## BBOX1 – Gamma-butyrobetaine dioxygenase, Homo sapiens

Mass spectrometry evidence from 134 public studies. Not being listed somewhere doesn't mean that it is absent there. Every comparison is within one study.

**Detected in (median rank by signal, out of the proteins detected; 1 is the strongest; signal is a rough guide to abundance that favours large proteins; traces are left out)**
* kidney tubules — rank 58 of 5000 (1 study)
* kidney cortex — rank 250 of 4600 (2 studies, 150 to 340)
* kidney tubulointerstitium — rank 350 of 6800 (1 study)
* kidney — rank 370 of 2700 (10 studies, middle half 240 to 550)
* brainstem — rank 750 of 4000 (1 study)
* tubulointerstitium — rank 450 of 1300 (1 study)
* bile — rank 650 of 2000 (2 studies, 570 to 720)
* primary hepatocytes — rank 1000 of 4900 (3 studies, 820 to 1800)
* hepatocytes — rank 890 of 3500 (7 studies, 720 to 2500)
* glioblastoma — rank 950 of 4100 (2 studies, 920 to 980)
* tear fluid — rank 840 of 3000 (5 studies, 630 to 1100)
* medulla oblongata — rank 890 of 2900 (1 study)
* organotypic epidermis — rank 1400 of 6700 (1 study)
* liver — rank 1100 of 4700 (19 studies, middle half 970 to 1500)
* frontal cortex — rank 1400 of 5500 (2 studies, 1100 to 1600)
* CA1 region of hippocampus — rank 1400 of 5300 (1 study)
* olfactory bulb — rank 1000 of 3000 (2 studies, 1000 to 1100)
* epidermis of skin equivalent — rank 1200 of 3700 (1 study)
* hippocampus — rank 1300 of 4200 (3 studies, 1300 to 2800)
* brain — rank 1400 of 4900 (4 studies, 840 to 2300)
* urine — rank 980 of 2200 (5 studies, 530 to 1300)
* LGG275 astrocytoma cells — rank 1600 of 5300 (1 study)
* Purkinje cells — rank 1300 of 3400 (1 study)
* hepatocyte spheroids — rank 1300 of 3400 (2 studies, 1100 to 1600)
* substantia nigra — rank 1600 of 5000 (2 studies, 1200 to 2000)
* tear fluid and conjunctival cells — rank 750 of 1100 (1 study)
* white matter — rank 1400 of 3600 (3 studies, 1200 to 1900)
* skin — rank 1400 of 3600 (6 studies, 890 to 3400)
* stratum corneum — rank 1400 of 3500 (1 study)
* skin organoid epidermis — rank 2100 of 7100 (1 study)
* exocrine pancreas — rank 2100 of 6700 (1 study)
* dentate gyrus — rank 1800 of 4900 (1 study)
* prefrontal cortex — rank 1800 of 5100 (2 studies, 1000 to 2600)
* metastatic pancreatic ductal adenocarcinoma tumor — rank 2100 of 7000 (1 study)
* epidermis — rank 1400 of 2400 (2 studies, 1200 to 1500)
* middle temporal gyrus — rank 1600 of 3200 (1 study)
* cortical organoids — rank 2000 of 4800 (1 study)
* glioblastoma tumor — rank 1600 of 3100 (1 study)
* sensorimotor cortex — rank 1700 of 3200 (1 study)
* entorhinal cortex — rank 2100 of 4800 (1 study)
* gingival crevicular fluid (Homo sapiens with microbial community) — rank 1600 of 2500 (1 study)
* perirhinal cortex — rank 2200 of 4900 (1 study)
* liver spheroids — rank 2400 of 5900 (1 study)
* differentiated neural progenitor cells — rank 2500 of 5900 (1 study)
* high-grade glioma — rank 1900 of 3500 (2 studies, 1500 to 2300)
* vertebra — rank 2500 of 5700 (1 study)
* iPSC-derived astrocytes (Homo sapiens with JC polyomavirus) — rank 3100 of 7600 (1 study)
* cerebral cortex — rank 2700 of 5600 (3 studies, 2600 to 3100)
* skull — rank 2700 of 5100 (1 study)
* cerebellum — rank 2300 of 3700 (2 studies, 2200 to 2500)
* ovarian tumor — rank 3800 of 8900 (1 study)
* temporal cortex — rank 2900 of 4800 (2 studies, 2700 to 3000)
* pelvis — rank 3200 of 5400 (1 study)
* midbrain organoids — rank 3600 of 6300 (1 study)
* cultured adipocytes — rank 3600 of 6000 (1 study)
* breast — rank 4000 of 7300 (1 study)
* iPSC-derived dopaminergic neurons — rank 4600 of 8800 (1 study)
* MCF10A cells — rank 4800 of 7800 (2 studies, 4000 to 5700)
* head and neck squamous cell carcinoma tumor — rank 5400 of 9200 (1 study)
* LP-1 cells — rank 5200 of 8100 (1 study)
* hippocampal graft (Homo sapiens with Mus musculus) — rank 5000 of 7600 (1 study)
* MDA-MB-468 cells — rank 5400 of 8800 (2 studies, 4300 to 6600)

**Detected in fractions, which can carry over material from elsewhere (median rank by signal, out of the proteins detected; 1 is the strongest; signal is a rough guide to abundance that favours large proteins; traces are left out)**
* kidney tubulointerstitium, extracellular matrix-enriched fraction — rank 180 of 1500 (1 study)
* spinal cord, synaptoneurosomes — rank 800 of 5500 (1 study)
* angular gyrus, sarkosyl-insoluble fraction — rank 720 of 4000 (1 study)
* urine, extracellular vesicles — rank 670 of 2700 (3 studies, 350 to 750)

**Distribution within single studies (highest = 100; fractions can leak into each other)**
* HCC1187 cells 100, HCC70 cells 86, BT-549 cells 23, HCC1569 cells 20, down to MCF7 cells 10
* HPB-ALL cells 100, TMD5 cells 14, CCRF-SB cells 13, MN-60 cells 12, down to MHH-CALL-2 cells 8

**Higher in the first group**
* frontal cortex tissue homogenates from human donors | cerebral amyloid angiopathy vs non-demented controls (Braak 0-3) | 1.5× (n=5)
* synaptosomes from postmortem human frontal cortex | C9ORF72 frontotemporal dementia vs control | 1.7× (n=10)
* human induced pluripotent stem cells differentiated into keratinocytes in culture | day 17 of differentiation vs day 0 | quantified only in Day 17 (n=5)
* human KOLF2.1J iPSCs differentiated into neurons in culture | day 3 of neuronal differentiation vs undifferentiated iPSCs | 2.2× (n=5)
* human KOLF2.1J iPSCs differentiated into neurons in culture | day 7 of neuronal differentiation vs undifferentiated iPSCs | 4.5× (n=5)
* human KOLF2.1J iPSCs differentiated into neurons in culture | day 10 of neuronal differentiation vs undifferentiated iPSCs | 6.5× (n=5)
* human KOLF2.1J iPSCs differentiated into neurons in culture | day 14 of neuronal differentiation vs undifferentiated iPSCs | 6.7× (n=5); this study has 2 more such comparisons
* early-stage non-small cell lung cancer tumours | squamous cell carcinoma vs adenocarcinoma | 1.4× (n=32)
* human ReNcell neural stem cells differentiated into neurons | day 3 vs day 0 of neuronal induction, 2D culture | 8.7× (n=2)
* human ReNcell neural stem cells differentiated into neurons | day 8 vs day 0 of neuronal induction, 2D culture | 20× (n=2)
* human ReNcell neural stem cells differentiated into neurons | day 18 vs day 0 of neuronal induction, 2D culture | 18× (n=2)
* human ReNcell neural stem cells differentiated into neurons | day 3 vs day 0 of neuronal induction, 3D culture | 22× (n=2); this study has 2 more such comparisons
* in vitro differentiated human SGBS adipocytes | rosiglitazone vs DMSO (4 days) | 2.6× (n=4)
* in vitro differentiated human SGBS adipocytes | 10 µM TBBPS vs DMSO (4 days) | 2.5× (n=4)
* in vitro differentiated human SGBS adipocytes | 10 µM TCBPS vs DMSO (4 days) | 2.4× (n=4)
* in vitro differentiated human SGBS adipocytes | rosiglitazone vs DMSO (8 days) | 3.8× (n=3); this study has 2 more such comparisons
* laser-microdissected grey matter of temporal cortex from human post-mortem brain | semantic dementia vs non-demented controls | 3.7× (n=22)
* post-mortem middle temporal lobe grey matter from human donors | early-onset Alzheimer's disease vs age-matched cognitively unimpaired younger controls | 2.7× (n=11)
* post-mortem middle temporal lobe grey matter from human donors | late-onset Alzheimer's disease vs age-matched cognitively unimpaired older controls | 1.8× (n=31)

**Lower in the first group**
* laser-microdissected epithelial cells from human fallopian tube lesions and high-grade serous carcinoma | STIL vs FOXJ1-negative epithelium | 2.6× (n=8)
* laser-microdissected inner epidermis (excluding stratum corneum) of human skin biopsies | lesional vs non-lesional skin of psoriasis patients | 2.3× (n=8)
* laser-microdissected inner epidermis (excluding stratum corneum) of human skin biopsies | lesional psoriasis skin vs healthy control skin | 3× (n=8)
* small extracellular vesicles from the supernatant of human iPSC-derived astrocytes | TNFα and IL-1β stimulation (14 days) vs unstimulated | 3.4× (n=5)
* adjacent non-tumour kidney tissue from patients with chromophobe renal cell carcinoma | chromophobe renal cell carcinoma tumour vs adjacent healthy kidney tissue | quantified only in healthy kidney (n=10)
* liver tissue from patients with hepatocellular carcinoma | hepatocellular carcinoma tumor vs adjacent non-tumor tissue | 8.5× (n=124)
* liver tissue of hepatocellular carcinoma patients | hepatocellular carcinoma tumor vs matched adjacent non-tumor tissue | 8.3× (n=8)
* formalin-fixed paraffin-embedded liver tissue from patients with hepatocellular carcinoma | lymphocyte-rich hepatocellular carcinoma vs adjacent normal tissue | 5.6× (n=13)
* immune cell-depleted cell pellets (tumor, hepatocyte and stromal cells) from liver tissue of patients with hepatocellular carcinoma | hepatocellular carcinoma tumor vs adjacent non-tumorous liver | 11× (n=29)
* RIPA-soluble protein fraction of human liver tissue | severe alcohol-related hepatitis vs healthy liver | 6.5× (n=11)
* RIPA-soluble protein fraction of human liver tissue | alcohol-related cirrhosis vs healthy liver | 3.2× (n=11)
* RIPA-insoluble protein fraction of human liver tissue | severe alcohol-related hepatitis vs healthy liver | quantified only in Healthy (n=11)

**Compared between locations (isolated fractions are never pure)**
* laser-microdissected epithelial cells from human fallopian tube lesions and high-grade serous carcinoma | FOXJ1-positive vs FOXJ1-negative epithelium | 2.8× higher (n=25)
* Homo sapiens | hepatic stellate cells vs hepatocytes | quantified only in Hepatocytes (n=3)
* sorted cells of the IDH1-mutant astrocytoma-derived line LGG275 after growth factor withdrawal | CD44-negative GLAST-negative oligodendrocyte-like cells vs CD44-positive GLAST-positive astrocyte-like cells | 8× lower (n=3)
* Homo sapiens | liver sinusoidal endothelial cells vs hepatocytes | quantified only in Hepatocytes (n=3)